## Splicing factor 3a subunit 1 (SF3A1), Oryctolagus cuniculus [G1STH0]

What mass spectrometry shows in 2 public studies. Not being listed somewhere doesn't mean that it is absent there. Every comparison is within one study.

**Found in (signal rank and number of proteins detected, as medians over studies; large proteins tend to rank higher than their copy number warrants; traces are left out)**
liver (Oryctolagus cuniculus with Rabbit haemorrhagic disease virus)	rank 690 of 1200 (1 study)
liver	rank 730 of 1100 (1 study)
heart left ventricle	rank 1500 of 4300 (1 study)